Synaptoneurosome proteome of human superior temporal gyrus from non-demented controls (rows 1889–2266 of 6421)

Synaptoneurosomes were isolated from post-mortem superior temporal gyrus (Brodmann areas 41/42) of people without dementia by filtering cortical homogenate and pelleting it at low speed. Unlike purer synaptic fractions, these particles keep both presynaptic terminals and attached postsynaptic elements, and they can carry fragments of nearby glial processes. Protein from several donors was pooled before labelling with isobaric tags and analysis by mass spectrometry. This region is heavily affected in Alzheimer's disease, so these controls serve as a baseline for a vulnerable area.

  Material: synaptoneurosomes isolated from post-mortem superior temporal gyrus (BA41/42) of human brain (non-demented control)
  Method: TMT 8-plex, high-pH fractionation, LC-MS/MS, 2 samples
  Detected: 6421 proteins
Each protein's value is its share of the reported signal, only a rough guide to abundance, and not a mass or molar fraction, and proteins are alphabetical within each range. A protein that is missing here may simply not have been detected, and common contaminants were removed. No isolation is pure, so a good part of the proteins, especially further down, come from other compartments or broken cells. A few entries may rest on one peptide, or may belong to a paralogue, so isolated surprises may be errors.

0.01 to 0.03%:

| gene | protein id | annotated in |
| --- | --- | --- |
| AARS2 | Q5JTZ9 | mitochondrion |
| ABCF1 | Q8NE71 | cytoplasm and nucleus |
| ACO1 | P21399 | cytoplasm and cytosol |
| ACP1 | P24666 | cytoplasm |
| ADGRB2 | O60241 | cell membrane and secreted |
| AGFG1 | P52594 | nucleus and cytoplasmic vesicle |
| AGTPBP1 | Q9UPW5 | cytoplasm and cytosol |
| AKAP10 | O43572 | mitochondrion and membrane |
| AKR1C1/AKR1C2 | Q04828 | cytoplasm and cytosol |
| AKT3 | Q9Y243 | nucleus and cytoplasm |
| ANKRD24 | Q8TF21 | cell membrane and cell projection |
| ANKRD29 | Q8N6D5 |  |
| ANXA1 | P04083 | nucleus and cytoplasm |
| APBA1 | Q02410 | cytoplasm and perinuclear region |
| APOA1 | P02647 | secreted |
| APPL2 | Q8NEU8 | early endosome membrane and nucleus |
| ARF6 | P62330 | cytoplasm and cytosol |
| ARHGEF6 | Q15052 | cell projection and lamellipodium |
| ARL8A | Q96BM9 | late endosome membrane and lysosome |
| ARMC6 | Q6NXE6 |  |
| ARMC8 | Q8IUR7 | nucleus and cytoplasm |
| ARPC5 | O15511 | cytoplasm and cytoskeleton |
| ASPH | Q12797 | endoplasmic reticulum and sarcoplasmic reticulum membrane |
| ATAD1 | Q8NBU5 | mitochondrion and peroxisome |
| ATG3 | Q9NT62 | cytoplasm |
| ATG9A | Q7Z3C6 | preautophagosomal structure membrane and cytoplasmic vesicle |
| ATP5F1D | P30049 | mitochondrion |
| ATP5MK | Q96IX5 | mitochondrion |
| ATP6AP1 | Q15904 | endoplasmic reticulum and cytoplasmic vesicle |
| ATP6V1F | Q16864 | cytoplasmic vesicle and secretory vesicle |
| ATRN | O75882 | cell membrane and secreted |
| BANK1 | Q8NDB2 |  |
| BCAR1 | P56945 | cell junction and focal adhesion |
| BCKDHA | P12694 | mitochondrion |
| BCKDHB | P21953 | mitochondrion |
| BECN1 | Q14457 | cytoplasm and Golgi |
| BLVRB | P30043 | cytoplasm |
| BPHL | Q86WA6 | mitochondrion |
| BZW1 | Q7L1Q6 |  |
| C2orf69 | Q8N8R5 | mitochondrion |
| CACNA1E | Q15878 | membrane |
| CALB1 | P05937 |  |
| CAPG | P40121 | nucleus and cytoplasm |
| CCDC136 | Q96JN2 | cytoplasmic vesicle and secretory vesicle |
| CCDC91 | Q7Z6B0 | membrane and Golgi |
| CCZ1/CCZ1B | P86791 | lysosome |
| CDK5RAP3 | Q96JB5 | endoplasmic reticulum and cytoplasm |
| CHDH | Q8NE62 | mitochondrion |
| CHGA | P10645 | secreted and cytoplasmic vesicle |
| CHGB | P05060 | secreted |
| CHMP3 | Q9Y3E7 | cytoplasm and cytosol |
| CHMP6 | Q96FZ7 | endomembrane system and endosome membrane |
| CHN1 | P15882 |  |
| CHORDC1 | Q9UHD1 |  |
| CLPB | Q9H078 | mitochondrion |
| CLPTM1 | O96005 | membrane |
| CLVS2 | Q5SYC1 | Golgi and cytoplasmic vesicle |
| CMAS | Q8NFW8 | nucleus |
| CMBL | Q96DG6 | cytoplasm and cytosol |
| CNOT1 | A5YKK6 | cytoplasm and p-body |
| CNTN4 | Q8IWV2 | cell membrane and secreted |
| CNTRL | Q7Z7A1 | cytoplasm and cytoskeleton |
| COA6 | Q5JTJ3 | mitochondrion |
| COA7 | Q96BR5 | mitochondrion |
| COASY | Q13057 | cytoplasm and mitochondrion |
| COBL | O75128 | cell membrane and cytoplasm |
| COPS5 | Q92905 | cytoplasm and cytosol |
| COQ5 | Q5HYK3 | mitochondrion |
| CPM | P14384 | cell membrane |
| CPNE1 | Q99829 | nucleus and cytoplasm |
| CRELD1 | Q96HD1 | membrane |
| CSNK1E | P49674 | cytoplasm and nucleus |
| CSPG5 | O95196 | cell membrane and synaptic cell membrane |
| CYRIA | Q9H0Q0 | membrane |
| DAP3 | P51398 | mitochondrion |
| DCXR | Q7Z4W1 | membrane |
| DDT | P30046 | cytoplasm |
| DGKA | P23743 | cytoplasm and cytosol |
| DGKG | P49619 | membrane and cytoplasm |
| DLGAP4 | Q9Y2H0 | membrane |
| DMWD | Q09019 | cytoplasm and nucleus |
| DNAJB11 | Q9UBS4 | endoplasmic reticulum |
| DNAJB6 | O75190 | cytoplasm and perinuclear region |
| DOC2A | Q14183 | lysosome and cytoplasmic vesicle |
| DOCK7 | Q96N67 | cell projection and axon |
| DTYMK | P23919 |  |
| EDF1 | O60869 | cytoplasm and nucleus |
| EEF1D | P29692 | nucleus |
| EIF2B3 | Q9NR50 | cytoplasm and cytosol |
| EIF3H | Q5BKY2 |  |
| EIF3J | O75822 | cytoplasm |
| EIF3L | Q9Y262 | cytoplasm |
| EPHB2 | P29323 | cell membrane and cell projection |
| EPHB6 | O15197 | membrane and secreted |
| ERC1 | Q8IUD2 | cytoplasm and cytoskeleton |
| ETF1 | P62495 | cytoplasm |
| EXOC6B | Q9Y2D4 |  |
| EXOG | Q9Y2C4 | mitochondrion |
| FAHD2A/FAHD2B | Q96GK7 | mitochondrion |
| FAM120A | Q9NZB2 | cytoplasm and cell membrane |
| FAM136A | Q96C01 |  |
| FAM171A1 | Q5VUB5 | cell membrane |
| FBXL16 | Q8N461 |  |
| FIBP | O43427 | nucleus and endomembrane system |
| FMN2 | Q9NZ56 | cytoplasm and cytoskeleton |
| FRRS1L | Q9P0K9 | cell membrane and synapse |
| FRY | Q5TBA9 | cytoplasm and cytoskeleton |
| FUBP1 | Q96AE4 | nucleus |
| GBA2 | Q9HCG7 | endoplasmic reticulum and Golgi |
| GCDH | Q92947 | mitochondrion |
| GFRA2 | O00451 | cell membrane |
| GGCT | O75223 |  |
| GMPR2 | Q9P2T1 |  |
| GNG13 | Q9P2W3 | cell membrane |
| GNG7 | O60262 | cell membrane |
| GPS1 | Q13098 | cytoplasm and nucleus |
| GRM1 | Q13255 | cell membrane and postsynaptic cell membrane |
| GSTM1 | P09488 | cytoplasm |
| GYG1 | P46976 | cytoplasm and nucleus |
| HCN2 | Q9UL51 | cell membrane |
| HDGFL3 | Q9Y3E1 | nucleus |
| HERC1 | Q15751 | membrane and cytoplasm |
| HIBADH | P31937 | mitochondrion |
| HMGCS1/HMGCS2 | Q01581 | cytoplasm |
| HNRNPA3 | P51991 | nucleus |
| HNRNPU | Q00839 | nucleus and chromosome |
| HOOK3 | Q86VS8 | cytoplasm and cytoskeleton |
| HSD17B11 | Q8NBQ5 | endoplasmic reticulum and lipid droplet |
| IAH1 | Q2TAA2 |  |
| IARS1 | P41252 | cytoplasm and cytosol |
| ILF3 | Q12906 | nucleus and nucleolus |
| ILVBL | A1L0T0 | endoplasmic reticulum |
| INPP1 | P49441 |  |
| IPO9 | Q96P70 | cytoplasm and nucleus |
| ITSN2 | Q9NZM3 | cytoplasm |
| KIF5A | Q12840 | cytoplasm and perinuclear region |
| KIFAP3 | Q92845 |  |
| KLC4 | Q9NSK0 | cytoplasm and cytoskeleton |
| KPNA1 | P52294 | cytoplasm and nucleus |
| KYAT1 | Q16773 | cytoplasm and cytosol |
| LACTB | P83111 | mitochondrion |
| LGALS3 | P17931 | cytoplasm and nucleus |
| LGALS3BP | Q08380 | secreted and extracellular space |
| LGALSL | Q3ZCW2 |  |
| LMAN2 | Q12907 | endoplasmic reticulum and Golgi |
| LRSAM1 | Q6UWE0 | cytoplasm |
| LYNX1 | P0DP58 | cell membrane and cell projection |
| LZTS1 | Q9Y250 | cytoplasm and cell membrane |
| MAGI3 | Q5TCQ9 | cell membrane and cell junction |
| MAP2K6 | P52564 | nucleus and cytoplasm |
| MAP3K5 | Q99683 | cytoplasm and endoplasmic reticulum |
| MAT2B | Q9NZL9 |  |
| MBOAT7 | Q96N66 | endoplasmic reticulum |
| MCCC1 | Q96RQ3 | mitochondrion |
| MCTP1 | Q6DN14 | cytoplasmic vesicle and secretory vesicle |
| MCTS1 | Q9ULC4 | cytoplasm |
| MIA3 | Q5JRA6 | endoplasmic reticulum |
| MICU1 | Q9BPX6 | mitochondrion |
| MLYCD | O95822 | cytoplasm and mitochondrion |
| MMS19 | Q96T76 | nucleus and cytoplasm |
| MPI | P34949 | cytoplasm |
| MPP1 | Q00013 | cell membrane and cell projection |
| MRPL11 | Q9Y3B7 | mitochondrion |
| MRPS27 | Q92552 | cytoplasm and mitochondrion |
| MTDH | Q86UE4 | endoplasmic reticulum and nucleus |
| MTMR10 | Q9NXD2 |  |
| MTMR2 | Q13614 | cytoplasm and early endosome membrane |
| NANS | Q9NR45 |  |
| NAV1 | Q8NEY1 | cytoplasm and cytoskeleton |
| NCKIPSD | Q9NZQ3 | nucleus |
| NDUFA8 | P51970 | mitochondrion |
| NDUFB4 | O95168 | mitochondrion |
| NDUFC2/NDUFC2-KCTD14 | O95298 | mitochondrion |
| NF2 | P35240 | cell projection and filopodium membrane |
| NIT1 | Q86X76 | mitochondrion and cytoplasm |
| NOVA1 | P51513 | nucleus |
| NPC2 | P61916 | secreted and endoplasmic reticulum |
| NPM1 | P06748 | nucleus and nucleolus |
| NQO1 | P15559 | cytoplasm and cytosol |
| NRBP1 | F8W6G1 |  |
| NT5C2 | P49902 | cytoplasm and cytosol |
| NUAK1 | O60285 | nucleus and cytoplasm |
| NUCKS1 | Q9H1E3 | nucleus and chromosome |
| NUDT5 | Q9UKK9 | nucleus |
| OCIAD1 | Q9NX40 | endosome |
| ORM1 | P02763 | secreted |
| OSBPL3 | Q9H4L5 | endoplasmic reticulum and cytoplasm |
| PACS2 | Q86VP3 | endoplasmic reticulum and mitochondrion |
| PAM | P19021 | cytoplasmic vesicle and secretory vesicle membrane |
| PANK2 | Q9BZ23 | mitochondrion and nucleus |
| PCBP2 | Q15366 | nucleus and cytoplasm |
| PCDH7 | O60245 | cell membrane |
| PCYOX1L | Q8NBM8 | secreted |
| PDCD5 | O14737 |  |
| PDE1A | P54750 |  |
| PDE1C | Q14123 | lysosome |
| PDK2 | Q15119 | mitochondrion |
| PECI | Q6IBN4 |  |
| PEX19 | P40855 | cytoplasm and peroxisome |
| PHACTR1 | Q9C0D0 | cytoplasm and synapse |
| PICK1 | Q9NRD5 | cytoplasm and perinuclear region |
| PITPNM1 | O00562 | cytoplasm and Golgi |
| PITPNM3 | Q9BZ71 | endomembrane system |
| PLA2G6 | O60733 | cytoplasm and cell membrane |
| PLCD3 | Q8N3E9 | membrane and cytoplasm |
| PLEKHA1 | Q9HB21 | cytoplasm and cell membrane |
| PLEKHA5 | Q9HAU0 | cytoplasm |
| PLLP | Q9Y342 | cell membrane and myelin membrane |
| PNPLA6 | Q8IY17 | endoplasmic reticulum |
| PPA2 | Q9H2U2 | mitochondrion |
| PPIL1 | Q9Y3C6 | nucleus |
| PPP2R5C | Q13362 | nucleus and chromosome |
| PPP2R5E | Q16537 | cytoplasm |
| PPP6C | O00743 | mitochondrion and cytoplasm |
| PSMB1 | P20618 | cytoplasm and nucleus |
| PSMB2 | P49721 | cytoplasm and nucleus |
| PSMB6 | P28072 | cytoplasm and nucleus |
| PSMC6 | P62333 | cytoplasm and nucleus |
| PSMD14 | O00487 |  |
| PSMD4 | P55036 |  |
| PSPC1 | Q8WXF1 | nucleus and nucleolus |
| PTCD1 | O75127 | mitochondrion |
| PTGR1 | Q14914 | cytoplasm |
| PTGR3 | Q8N4Q0 | peroxisome |
| PTPRF | P10586 | membrane |
| PURB | Q96QR8 | nucleus |
| RAB19 | A4D1S5 | cell membrane |
| RAB21 | Q9UL25 | endoplasmic reticulum and Golgi |
| RAB22A | Q9UL26 | endosome membrane and cell membrane |
| RAB4B | P61018 | cell membrane and early endosome membrane |
| RAB9A | P51151 | cell membrane and endoplasmic reticulum |
| RALGAPB | Q86X10 |  |
| RANBP6 | O60518 | cytoplasm and nucleus |
| RASA1 | P20936 | cytoplasm |
| RASGRF1 | Q13972 |  |
| RBMX | P38159 | nucleus |
| RHEB | Q15382 | endomembrane system and lysosome |
| RIC8A | Q9NPQ8 | cytoplasm and cell cortex |
| RILPL1/RILPL2 | Q5EBL4 | cytoplasm and cytosol |
| ROGDI | Q9GZN7 | nucleus and presynapse |
| RPL10 | P27635 | cytoplasm |
| RPL23A | P62750 | cytoplasm and nucleus |
| RPL27 | P61353 | cytoplasm and cytosol |
| RPL35A | P18077 | cytoplasm |
| RPL7A | P62424 | cytoplasm |
| RPLP2/RPLP1 | P05387 |  |
| RPS11 | P62280 | cytoplasm and nucleus |
| RPS13 | P62277 | cytoplasm and nucleus |
| RPS16 | P62249 | cytoplasm and nucleus |
| RPS2 | P15880 | cytoplasm and nucleus |
| RPS9 | P46781 | cytoplasm and nucleus |
| RTKN | Q9BST9 |  |
| RTN4RL2 | Q86UN3 | cell membrane and membrane raft |
| RTRAF | Q9Y224 | nucleus and cytoplasm |
| RUFY2 | Q8WXA3 | nucleus |
| SCAMP3 | O14828 | membrane |
| SCARB2 | A0A1W2PPX5 |  |
| SDR39U1 | Q9NRG7 |  |
| SEC13 | P55735 | cytoplasmic vesicle and copii-coated vesicle membrane |
| SEC24A | O95486 | cytoplasmic vesicle and copii-coated vesicle membrane |
| SEC62 | Q99442 | endoplasmic reticulum |
| SERPINA3 | P01011 | secreted |
| SERPINB6 | P35237 | cytoplasm |
| SGTB | Q96EQ0 |  |
| SH3BGRL2 | Q9UJC5 | nucleus |
| SH3BGRL3 | Q9H299 | cytoplasm and cytosol |
| SH3GLB1 | Q9Y371 | cytoplasm and Golgi |
| SLC24A2 | Q9UI40 | cell membrane |
| SLC25A1 | P53007 | mitochondrion |
| SLC25A13 | Q9UJS0 | mitochondrion |
| SLC25A25 | Q6KCM7 | mitochondrion |
| SLC25A27 | O95847 | mitochondrion |
| SLC27A1 | Q6PCB7 | cell membrane and endomembrane system |
| SLC30A3 | Q99726 | cytoplasmic vesicle and secretory vesicle |
| SLMAP | Q14BN4 | cell membrane and sarcolemma |
| SNX27 | Q96L92 | early endosome membrane and cytoplasm |
| SPARCL1 | Q14515 | secreted and extracellular space |
| SPATA2 | Q9UM82 | cytoplasm and nucleus |
| SRC | P12931 | cell membrane and mitochondrion |
| SRP54 | P61011 | nucleus and cytoplasm |
| SRSF1 | Q07955 | cytoplasm and nucleus |
| STAMBP | O95630 | nucleus and membrane |
| STOM | P27105 | cell membrane and cytoplasm |
| SUPV3L1 | Q8IYB8 | nucleus and mitochondrion |
| SYNRG | Q9UMZ2 | cytoplasm and Golgi |
| SYT17 | Q9BSW7 | membrane |
| TAOK2 | Q9UL54 | cytoplasmic vesicle membrane and cytoplasm |
| TBC1D15 | Q8TC07 | cytoplasm |
| TBC1D17 | Q9HA65 | cytoplasmic vesicle and autophagosome |
| TBRG4 | Q969Z0 | mitochondrion |
| TECPR1 | Q7Z6L1 | cytoplasmic vesicle and autophagosome membrane |
| TENM2 | Q9NT68 | cell membrane and presynaptic cell membrane |
| TMLHE | Q9NVH6 | mitochondrion |
| TNIK | Q9UKE5 | nucleus and cytoplasm |
| TNKS1BP1 | Q9C0C2 | nucleus and cytoplasm |
| TOM1 | O60784 | cytoplasm and endosome membrane |
| TOMM22 | Q9NS69 | mitochondrion |
| TRAPPC10 | P48553 | Golgi |
| TRAPPC12 | Q8WVT3 | endoplasmic reticulum and nucleus |
| TSN | Q15631 | cytoplasm and nucleus |
| TTC39C | Q8N584 |  |
| TUBA8 | Q9NY65 | cytoplasm and cytoskeleton |
| UBE2V2 | Q15819 |  |
| UBR1 | Q8IWV7 | cytoplasm and cytosol |
| UCHL5 | Q9Y5K5 | cytoplasm and nucleus |
| UQCR10 | Q9UDW1 | mitochondrion |
| UQCRQ | O14949 | mitochondrion |
| USP24 | Q9UPU5 |  |
| USP32/USP6 | Q8NFA0 | Golgi |
| USP8 | P40818 | cytoplasm and nucleus |
| UTRN | P46939 | postsynaptic cell membrane and cytoplasm |
| VIPAS39 | Q9H9C1 | cytoplasm and cytoplasmic vesicle |
| VPS36 | Q86VN1 | cytoplasm and endosome |
| VPS39 | Q96JC1 | cytoplasm and lysosome |
| VPS4B | O75351 | late endosome membrane |
| WASH2P/WASH3P | Q6VEQ5 | early endosome membrane and recycling endosome membrane |
| WASHC4 | Q2M389 | early endosome |
| WDR82 | Q6UXN9 | nucleus and chromosome |
| XPOT | O43592 | nucleus and cytoplasm |
| YARS2 | Q9Y2Z4 | mitochondrion |

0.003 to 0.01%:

| gene | accession | annotated in |
| --- | --- | --- |
| AARSD1 | Q9BTE6 | cytoplasm |
| ACAT2 | Q9BWD1 | cytoplasm and cytosol |
| ADCY1 | Q08828 | membrane and cell membrane |
| AIDA | Q96BJ3 |  |
| AIFM3 | Q96NN9 | mitochondrion |
| ANP32A | P39687 | nucleus and cytoplasm |
| AP3S1 | Q92572 | Golgi and cytoplasmic vesicle membrane |
| ARPIN | Q7Z6K5 | cell projection and lamellipodium |
| ASAP2 | O43150 | cytoplasm and Golgi |
| ATP1B3 | P54709 | apical cell membrane and basolateral cell membrane |
| BCL2L13 | Q9BXK5 | mitochondrion and nucleus |
| CCDC92 | Q53HC0 | cytoplasm and cytoskeleton |
| CHMP1A | Q9HD42 | cytoplasm and endosome membrane |
| CPLX3/CPLX4 | Q8WVH0 | synapse and cell membrane |
| CPNE8 | Q86YQ8 |  |
| CST3 | P01034 | secreted |
| DAG1 | Q14118 | secreted and extracellular space |
| DTD1 | Q8TEA8 | nucleus and cytoplasm |
| EEFSEC | P57772 | cytoplasm and nucleus |
| EHD1 | Q9H4M9 | recycling endosome membrane and early endosome membrane |
| EIF2S2 | P20042 | cytoplasm and cytosol |
| ELMO2 | Q96JJ3 | cytoplasm and cytosol |
| FAM162A | Q96A26 | mitochondrion |
| FARSA | Q9Y285 | cytoplasm |
| FGD4 | Q96M96 | cytoplasm and cytoskeleton |
| GABRG2 | P18507 | postsynaptic cell membrane and cell membrane |
| GBE1 | Q04446 |  |
| HMGCL | P35914 | mitochondrion and peroxisome |
| HNRNPH1 | P31943 | nucleus and nucleoplasm |
| IFIT5 | Q13325 | cell projection and ruffle membrane |
| ITPR2 | Q14571 | endoplasmic reticulum and cytoplasmic vesicle |
| LPCAT1 | Q8NF37 | endoplasmic reticulum and Golgi |
| MATR3 | P43243 | nucleus |
| MDGA2 | Q7Z553 | cell membrane |
| MICOS13 | Q5XKP0 | mitochondrion |
| MRPS22 | P82650 | mitochondrion |
| MYL6 | P60660 |  |
| MYO1C | O00159 | cytoplasm and nucleus |
| OPALIN | Q96PE5 | cell membrane |
| PGM2 | Q96G03 | cytoplasm and cytosol |
| PLEKHB1 | F5GZH3 |  |
| PLXNA2 | O75051 | cell membrane |
| PRPF19 | Q9UMS4 | nucleus and nucleoplasm |
| REEP2 | Q9BRK0 | membrane |
| RIPOR1 | Q6ZS17 | cytoplasm and Golgi |
| RMDN3 | Q96TC7 | mitochondrion and cytoplasm |
| RMND1 | Q9NWS8 | mitochondrion |
| SERBP1 | Q8NC51 | cytoplasm and nucleus |
| SERPINF1 | P36955 | secreted and melanosome |
| SMPD3 | Q9NY59 | Golgi and cell membrane |
| SPATA20 | Q8TB22 | secreted |
| SYT3 | Q9BQG1 | cell membrane and cytoplasmic vesicle |
| TIMM10B | Q9Y5J6 | mitochondrion |
| TNPO2 | O14787 | cytoplasm and nucleus |
| TPP1 | O14773 | lysosome and melanosome |
| TTLL12 | Q14166 | cytoplasm and midbody |
| TTYH3 | Q9C0H2 | cell membrane |
| ZMPSTE24 | O75844 | endoplasmic reticulum and nucleus |